## Elp2 Elongator complex protein 2, Mus musculus

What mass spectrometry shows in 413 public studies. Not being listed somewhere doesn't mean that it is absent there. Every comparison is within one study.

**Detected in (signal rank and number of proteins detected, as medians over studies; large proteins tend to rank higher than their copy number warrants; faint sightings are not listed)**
- Hepa 1-6 cells: #400 of 7800 (1 study)
- NSC-34 cells: #550 of 6300 (1 study)
- embryo head: #630 of 7400 (1 study)
- somites: #660 of 7500 (1 study)
- anterior presomitic mesoderm: #660 of 7500 (1 study)
- posterior presomitic mesoderm: #700 of 7400 (1 study)
- retinal progenitor cells: #600 of 4700 (1 study)
- head: #660 of 5800 (1 study)
- neocortex: #810 of 5100 (1 study)
- LLC cells: #870 of 5500 (1 study)
- N9 microglia: #940 of 6300 (1 study)
- tail tendon: #590 of 2300 (1 study)
- lymph node T cells: #1100 of 7000 (1 study)
- cortical neurons (Mus musculus with West Nile virus): #890 of 4800 (1 study)
- spinal cord stem cell cultures: #900 of 4900 (1 study)
- blood progenitor cells: #1300 of 8300 (1 study)
- cortical astrocytes: #1200 of 6500 (1 study)
- pluripotent stem cells: #1200 of 7000 (1 study)
- spermatogonia: #1100 of 5900 (2 studies, 930 to 1300)
- MH22a cells: #1200 of 6300 (1 study)
- spermatocytes: #1300 of 7000 (1 study)
- gastruloids: #1100 of 5000 (1 study)
- B16-F10 cells: #1400 of 7400 (1 study)
- pancreatic epithelial cells: #1200 of 5400 (1 study)
- Ba/F3 cells: #1300 of 4900 (3 studies, 1200 to 2000)
- B16 cells: #1400 of 5600 (1 study)
- neural progenitor cells: #1300 of 4600 (2 studies, 1100 to 1500)
- MIN6 cells: #1500 of 5600 (2 studies, 1400 to 1600)
- neuroblastoma tumor: #1800 of 8200 (2 studies, 1300 to 2400)
- iKras PDAC cells: #1500 of 5100 (1 study)
- Pfa1 cells: #1300 of 4100 (1 study)
- cytotoxic T cells: #1700 of 6600 (5 studies, 1500 to 1900)
- cortical neurons: #1600 of 5500 (7 studies, 810 to 3300)
- embryonic cerebral cortex: #1700 of 6200 (2 studies, 1600 to 1800)
- activated CD4+ T cells: #1500 of 4600 (2 studies)
- activated B cells: #1900 of 7800 (2 studies, 1800 to 2000)
- B cells: #1800 of 6800 (2 studies)
- dentate gyrus: #1500 of 4700 (1 study)
- thalamus: #2100 of 8800 (1 study)
- cardiac outflow tract: #1800 of 6200 (1 study)
- lens: #1300 of 3100 (2 studies, 990 to 1500)
- oocytes: #1600 of 4700 (2 studies, 880 to 2300)
- immortalized bone marrow-derived macrophages: #1700 of 5100 (3 studies, 1300 to 2900)
- ML-1 cells: #2000 of 7000 (1 study)
- CGR8 cells: #1800 of 6000 (1 study)
- pancreatic cancer organoids: #1700 of 5100 (1 study)
- skin fibroblasts: #1800 of 5400 (1 study)
- activated splenocytes: #1700 of 5000 (1 study)
- E0771 cells: #2000 of 6000 (1 study)
- hematopoietic progenitor cells: #2100 of 6600 (1 study)
- lung tumor: #1700 of 4400 (1 study)
- neural stem cells: #1600 of 4000 (3 studies, 910 to 1800)
- AML cells: #2000 of 5600 (1 study)
- spleen B cells: #2000 of 5900 (2 studies, 2000 to 2100)
- pancreatic islets: #2300 of 7200 (4 studies, 1600 to 2500)
- CD8+ T cells: #2200 of 6700 (12 studies, middle half 1700 to 2700)
- midbrain: #1900 of 5100 (1 study)
- hypothalamus: #2200 of 6300 (5 studies, 2000 to 3600)
- inhibitory forebrain neurons: #1700 of 3800 (1 study)
- bone marrow pro/pre-B cells: #1800 of 4200 (1 study)
- reticulocytes: #1400 of 2700 (1 study)
- pancreas: #2300 of 7000 (3 studies, 1800 to 3600)
- CD4+ T cells: #2400 of 7100 (7 studies, 2100 to 4500)
- embryonic stem cells: #2000 of 5000 (23 studies, middle half 1300 to 2200)
- nucleus pulposus: #1900 of 4300 (1 study)
- T-cell blasts: #1800 of 4100 (1 study)
- IMG microglial cells: #2500 of 7700 (2 studies, 2200 to 2800)
- thymus: #2500 of 7800 (3 studies, 2300 to 3400)
- preCFU-E bone marrow progenitors: #1900 of 4400 (1 study)
- embryonic fibroblasts: #2300 of 6400 (20 studies, middle half 2100 to 3200)
- embryo: #2100 of 5400 (2 studies, 940 to 3300)
- neural retina: #2300 of 6200 (2 studies, 2200 to 2500)
- T cells: #2400 of 6800 (2 studies, 2200 to 2700)
- muscle satellite cells: #1500 of 2700 (1 study)
- ovary: #2500 of 6900 (2 studies, 2200 to 2900)
- BMA3.1A7 cells: #2300 of 5500 (1 study)
- intestinal organoids: #2200 of 5300 (2 studies, 2200 to 2300)
- preMegE bone marrow progenitors: #2000 of 4200 (1 study)
- Hoxb8-FL cells: #1600 of 2600 (1 study)
- hippocampal neurons: #2700 of 7300 (2 studies, 2200 to 3200)
- Th2 cells: #2700 of 7200 (2 studies, 2600 to 2800)
- testis: #2600 of 6600 (6 studies, 2600 to 4500)
- paw skin: #2600 of 6900 (2 studies, 2500 to 2800)
- round spermatids: #2500 of 6100 (2 studies, 2200 to 2800)
- glomeruli: #3100 of 9700 (1 study)
- NIH-3T3 cells: #2300 of 5300 (6 studies, 2200 to 3700)
- heart left ventricle: #2300 of 5100 (1 study)
- alveolar type 2 cells: #2000 of 3700 (1 study)
- muscle stem cells: #2700 of 6900 (1 study)
- primary neurons: #3100 of 9200 (1 study)
- MEF cells: #2300 of 5100 (1 study)
- prefrontal cortex: #2600 of 6200 (3 studies, 2100 to 3700)
- mIMCD-3 cells: #2400 of 5100 (2 studies, 2000 to 2700)
- small cell lung cancer cells: #2500 of 5700 (1 study)
- cerebral cortex: #2800 of 6700 (8 studies, middle half 2300 to 2900)
- mammary tumor cells: #1800 of 2700 (1 study)
- tenocytes: #2700 of 6200 (1 study)
- brain: #2600 of 6000 (28 studies, middle half 2400 to 3100)
- pre-B cells: #1900 of 3100 (1 study)
- spleen: #3100 of 7800 (8 studies, middle half 2400 to 3400)
- fibroblasts: #2800 of 6400 (2 studies, 2300 to 3300)
- immortalized macrophages: #2500 of 4900 (1 study)
- γδT17 cells: #2700 of 6100 (1 study)
- Pfa1 embryonic fibroblasts: #1900 of 2800 (1 study)
- lineage-negative bone marrow cells: #2200 of 4000 (1 study)
- dentate gyrus granule cell layer: #2200 of 3700 (1 study)
- spinal cord neural stem cells: #2600 of 5400 (1 study)
- liver endothelial cells: #2300 of 4100 (1 study)
- spleen T cells: #2100 of 3300 (1 study)
- BV-2 cells: #2800 of 6200 (3 studies, 2500 to 2900)
- striatum: #3000 of 7200 (4 studies, 2000 to 3700)
- MutuDC cells: #2900 of 6400 (1 study)
- gonadal adipose tissue: #2900 of 6400 (1 study)
- cancer-associated fibroblasts: #2700 of 5500 (1 study)
- thoracic aorta: #3200 of 7900 (1 study)
- C2C12 cells: #2800 of 6100 (2 studies, 1900 to 3800)
- hippocampus: #2700 of 5400 (20 studies, middle half 2200 to 3100)
- naive CD8+ T cells: #2500 of 4700 (2 studies, 2100 to 3000)
- primary myoblasts: #2900 of 6000 (1 study)
- CLU177 cells: #2400 of 4100 (1 study)
- peritoneal macrophages: #3100 of 6800 (1 study)
- mixed forebrain culture: #2100 of 3300 (1 study)
- corpus callosum: #2700 of 5100 (2 studies, 1800 to 3500)
- forebrain excitatory neurons: #2600 of 4700 (1 study)
- retina: #2800 of 5400 (6 studies, 1500 to 3900)
- RAW264.7 cells: #2800 of 5300 (3 studies, 1400 to 3100)
- NCU10K cells: #2300 of 3600 (1 study)
- Neuro-2a cells: #3300 of 7200 (2 studies, 2000 to 4500)
- pericytes: #2700 of 5000 (1 study)
- forepaw: #2300 of 3500 (1 study)
- bone marrow: #3400 of 7600 (2 studies, 2700 to 4000)
- jejunum: #3400 of 7600 (2 studies, 2500 to 4300)
- AML12 cells: #2500 of 4100 (3 studies, 1900 to 2700)
- fetal liver HSPCs: #2400 of 3800 (1 study)
- spinal cord macrophages: #3600 of 8400 (1 study)
- cerebellum: #3100 of 6300 (6 studies, 2300 to 4200)
- Paneth cells: #2700 of 4600 (1 study)
- pancreatic cancer cells: #3400 of 7100 (1 study)
- liver: #3100 of 5800 (40 studies, middle half 2700 to 3600)
- gastric epithelial cells: #2700 of 4400 (1 study)
- cortico-hippocampal neurons: #2500 of 3800 (1 study)
- natural killer cells: #2700 of 4600 (2 studies, 2700 to 2800)
- hippocampal CA pyramidal cell layer: #2500 of 3800 (1 study)
- nucleus accumbens: #3000 of 5400 (1 study)
- epididymal white adipose tissue: #3200 of 6100 (2 studies, 3100 to 3400)
- Hoxb8 progenitor cells: #2900 of 4800 (1 study)
- Paneth cells (Mus musculus with Salmonella enterica): #2800 of 4600 (1 study)
- heart: #3100 of 5400 (6 studies, 2400 to 3900)
- sciatic nerve: #3500 of 6700 (4 studies, 2000 to 4200)
- naive CD4+ T cells: #2800 of 4500 (1 study)
- diaphragm: #3300 of 6100 (1 study)
- marginal zone B cells: #3000 of 4900 (1 study)
- splenic marginal zone B cells: #3000 of 4900 (1 study)
- stomach: #3800 of 7700 (3 studies, 3200 to 3900)
- kidney: #3400 of 6300 (14 studies, middle half 3200 to 3700)
- kidney medullary cells: #2800 of 4200 (1 study)
- sublingual gland: #2700 of 3900 (1 study)
- hepatocytes: #3800 of 7700 (2 studies, 2800 to 4800)
- microglia: #3700 of 7200 (4 studies, 2800 to 4700)
- J774A.1 cells: #3400 of 5900 (1 study)
- circle of Willis: #2800 of 4000 (1 study)
- kidney glomerulus: #4100 of 8800 (1 study)
- forebrain: #3800 of 7600 (1 study)
- lung: #3800 of 7400 (8 studies, middle half 3000 to 4500)
- dorsal root ganglion: #4200 of 8800 (2 studies, 4100 to 4300)
- Th17 cells: #3000 of 4600 (2 studies, 2100 to 4000)
- brain endothelial cells: #3800 of 7200 (1 study)
- calvaria: #3100 of 4600 (1 study)
- bone marrow inflammatory monocytes: #3800 of 6700 (1 study)
- skeletal muscle: #4000 of 7500 (2 studies, 3500 to 4500)
- blood myeloid cells: #3600 of 6000 (1 study)
- pelvis: #3700 of 6100 (1 study)
- visceral adipose tissue: #4400 of 8700 (1 study)
- bone marrow-derived macrophages: #3700 of 6300 (5 studies, 3200 to 4600)
- forearm bone: #3800 of 6400 (1 study)
- ileum: #3700 of 6100 (1 study)
- preosteoclasts: #3500 of 5600 (1 study)
- lung adenocarcinoma cells: #3500 of 5500 (1 study)
- subcutaneous adipose tissue: #4500 of 8700 (1 study)
- large intestine: #4100 of 7300 (1 study)
- podocytes: #4100 of 7400 (1 study)
- colon: #4700 of 9400 (2 studies, 4600 to 4900)
- brown adipose tissue: #3800 of 6100 (3 studies, 3200 to 4900)
- femur: #3900 of 6200 (1 study)
- cultured microglia: #4100 of 7000 (1 study)
- colon epithelial cells: #4100 of 6800 (3 studies, 2500 to 4500)
- subcutaneous white adipose tissue: #3900 of 6100 (3 studies, 3200 to 4000)
- adipose tissue: #4100 of 6500 (1 study)
- distal colon: #3900 of 6000 (1 study)
- LM3 cells: #3800 of 5800 (1 study)
- mini-oocytes: #4000 of 6000 (1 study)
- kidney tubules: #4100 of 6600 (1 study)
- proximal colon: #4100 of 5900 (1 study)
- liver sinusoidal endothelial cells: #4400 of 6500 (1 study)
- splenic red pulp macrophages: #4300 of 6400 (1 study)
- astrocytes: #4500 of 6800 (2 studies, 4300 to 4700)
- small intestine: #4600 of 6900 (1 study)
- intestine: #5000 of 8000 (1 study)
- gonadal white adipocytes: #5000 of 7600 (1 study)
- hepatoma cells: #5300 of 8600 (1 study)

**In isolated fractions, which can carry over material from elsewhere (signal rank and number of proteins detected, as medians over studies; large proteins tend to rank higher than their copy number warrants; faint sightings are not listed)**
- liver, extracellular matrix: #380 of 2800 (1 study)
- neocortex, 80S ribosomes: #440 of 2200 (1 study)
- embryonic stem cells, cytosol: #860 of 3300 (1 study)
- stem cells, chromatin: #1100 of 4300 (1 study)
- pluripotent stem cells, chromatin: #1300 of 5600 (1 study)
- bone marrow, cytoplasm: #1500 of 8000 (1 study)
- mesothelial cells, cytosol: #1100 of 4200 (1 study)
- hippocampus, cytosol: #1700 of 7800 (1 study)
- cerebral cortex, cytosol: #1800 of 8200 (1 study)
- cerebral cortex, synaptoneurosomes: #2500 of 8600 (1 study)

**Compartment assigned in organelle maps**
- cytosol: E14TG2a cells
- cytoplasm: liver

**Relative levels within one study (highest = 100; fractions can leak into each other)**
- liver 100, brain 85, kidney 51
- BV-2 cells 100, microglia 41, cultured microglia 29
- brain 100, bone marrow 89, spleen 88, gonadal adipose tissue 86, down to heart 36
- paw skin 100, dorsal spinal cord 65, dorsal root ganglion 45, sciatic nerve 44
- fractions of neural stem cells: cytosol 100, whole 55, nucleus 22

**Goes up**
- activated vs naive, in primary B cells from mouse lymph nodes: 1.5-fold (n=3)
- anti-IgM (40 h) vs naive, in B cells purified from lymph nodes of adult C57BL/6 mice: 1.7-fold (n=3)
- anti-IgM + anti-CD40 (40 h) vs naive, in B cells purified from lymph nodes of adult C57BL/6 mice: 1.9-fold (n=3)
- anti-IgM + anti-CD40 + IL-4 (40 h) vs naive, in B cells purified from lymph nodes of adult C57BL/6 mice: 1.7-fold (n=3)
- anti-IgM + IL-4 (40 h) vs naive, in B cells purified from lymph nodes of adult C57BL/6 mice: 1.5-fold (n=3)
- Candida albicans infection (5 days) vs PBS injection, in flow-sorted bone marrow neutrophils of adult mice: 2.9-fold (n=3)
- CD3/CD28 stimulation for 48 h vs not stimulated, Foxk1 knockout, in CD8+ T cells from wild-type mice: 1.7-fold (n=4)
- day 3 vs day 0 of reprogramming, wild-type, in mouse embryonic fibroblasts and early iPSC colonies during reprogramming with Yamanaka factors: 2.4-fold (n=3)
- day 3 vs day 0 of reprogramming, CYLD-deficient, in mouse embryonic fibroblasts and early iPSC colonies during reprogramming with Yamanaka factors: 3-fold (n=3)
- hypoxia (2% O2, 48 h) vs normoxia (20% O2), in mouse E14 embryonic stem cells cultured without feeders: 1.9-fold (n=2)
- hypoxia (2% O2, 7 days) vs normoxia (20% O2), in mouse E14 embryonic stem cells cultured without feeders: 1.6-fold (n=2)
- 120 h vs 0 h, in mouse embryonic stem cell-derived gastruloids: 1.6-fold (n=3)
- Foxn1 overexpression vs GFP control, both in hypoxia, in cultured mouse keratinocytes co-cultured with dermal fibroblasts: 1.6-fold
- ethanol vs untreated, in wild-type cells, in mouse kidney medullary (KM) cells: 3.4-fold (n=3)
- hepatocyte-specific Atg7 knockout vs control, in cytoplasmic fraction of livers from 3-month-old C57BL/6 mice: 2.6-fold
- hepatocyte Atg7 knockout with p62 S351A vs control, in cytoplasmic fraction of livers from 3-month-old C57BL/6 mice: 1.7-fold
- 32 °C vs 37 °C, both in 350 mOsm/l medium, in quiescent primary lung fibroblasts from mice, grown to confluence in culture: 1.4-fold (n=2)
- 24 h activation with anti-CD3/CD28 vs resting, young mice, in naive CD4+ T cells purified from spleens of mice: 1.8-fold (n=3)
- valinomycin with oleic acid vs valinomycin alone, in mouse NIH-3T3 fibroblasts: quantified only in Valinomycin + oleic acid (n=3)

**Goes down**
- LPS (10 ng/ml, 24 h) vs untreated, in bone marrow-derived macrophages differentiated in vitro with M-CSF from C57BL/6J mice: 1.6-fold (n=4)
- 4 weeks vs 1 week of age, in brain of C57BL/6J mice: 2-fold (n=9)
- Usp30 knockout vs wild type, IL-2 maintained, in in vitro activated cytotoxic T lymphocytes from mouse, maintained in IL-2: 1.5-fold (n=4)
- Usp30 knockout vs wild type, both restimulated with anti-CD3 for 4.5 h plus cycloheximide, in in vitro activated cytotoxic T lymphocytes from mouse, maintained in IL-2: 1.8-fold (n=4)
- CYLD-deficient vs wild-type, day 3 of reprogramming, in mouse embryonic fibroblasts and early iPSC colonies during reprogramming with Yamanaka factors: 1.5-fold (n=3)
- Elp3 knockout vs control, both DMSO, in mouse EPP2 pancreatic cancer cells with doxycycline-induced Cas9: 2.5-fold (n=5)
- Elp3 knockout vs control, both with 50 nM rapamycin, in mouse EPP2 pancreatic cancer cells with doxycycline-induced Cas9: 3.5-fold (n=5)
- 6-AN/Cys@ZIF-8 (24 h) vs untreated, in mouse Hepa1-6 hepatoma cells: 1.6-fold (n=4)
- Pam3CSK4 (100 ng/mL, 6 h) vs untreated, in immortalized bone-marrow-derived macrophages from mice: 1.5-fold (n=3)
- LPS (6 h) vs untreated, in MARCKS knockout cells, in immortalized mouse macrophages with CRISPR MARCKS knockout: 1.8-fold (n=3)
- differentiated enterocyte-like state (Wnt inhibition with IWP-2) vs crypt-like state (Wnt stimulation with CHIR99021), in mini-gut organoids grown from mouse Lgr5+ intestinal stem cells in Matrigel: 1.6-fold (n=3)
- differentiated (Wnt inhibition, IWP-2) vs crypt-like (Wnt stimulation, CHIR99021), in mini-gut organoids grown in Matrigel from mouse Lgr5+ intestinal stem cells: 1.7-fold (n=3)
- 4 weeks vs 1 week of age, in kidney of C57BL/6J mice: 1.8-fold (n=10)
- p62 T352A knock-in vs p62 wild type, both with hepatocyte Atg7 knockout, in cytoplasmic fraction of livers from 3-month-old C57BL/6 mice: 2-fold
- poly(I:C) (10 µg/ml, 24 h) vs untrained, in macrophages differentiated in culture from mouse Hoxb8 progenitors with M-CSF: 1.6-fold (n=4)
- IL-4 vs untreated, in cultured primary mouse mast cells: 1.7-fold (n=4)
- IgE and IL-4 vs untreated, in cultured primary mouse mast cells: 1.8-fold (n=4)
- osmotic stress (sucrose 450 mosm/L, 24 h) vs control medium, both mock transfected, in mouse embryonic fibroblast (MEF) cells: 1.7-fold (n=5)
- bafilomycin A1 vs mock, in MutuDC dendritic cell line from mouse: 1.7-fold (n=3)
- postnatal day 15 vs day 10, in oocytes isolated from mouse ovaries: 2.4-fold (n=6)
- siRNA knockdown vs negative control siRNA, in cultured NG2-positive pericytes from mouse skin: 1.8-fold (n=3)
- Ube2h conditional knockout (Vav1-Cre) vs wild type, in sorted blood reticulocytes of mice: 1.4-fold (n=3)

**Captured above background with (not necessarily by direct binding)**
- HRP-coated E. coli phagosome labeling vs unlabeled E. coli control, in phagosome lumen proximity-labeling pull-downs from immortalized mouse bone marrow-derived macrophages: 2.6-fold (n=3)

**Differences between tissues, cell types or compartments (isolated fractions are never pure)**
- MoVes vs large EVs, in extracellular vesicles from mouse 4T1 breast cancer cells: 6.3-fold lower (n=3)
- isolated brain endothelial cells vs full brain tissue, in Mus musculus: 2.5-fold lower (n=4)
- kidney vs brain, in Mus musculus: 1.7-fold lower (n=2)
- kidney vs liver, ZT7, in Mus musculus nuclear extract: 1.8-fold lower (n=3)
- nucleus vs whole cell input, in mouse neural stem cells: 2.4-fold lower (n=4)
- nucleus vs cytosol, in mouse neural stem cells: 4.6-fold lower (n=4)
- pDC vs cDC1, in Mus musculus: 2.2-fold higher (n=4)
- exosomes vs parental cell lysate, in Mus musculus T-cell blasts: 2.3-fold lower (n=3)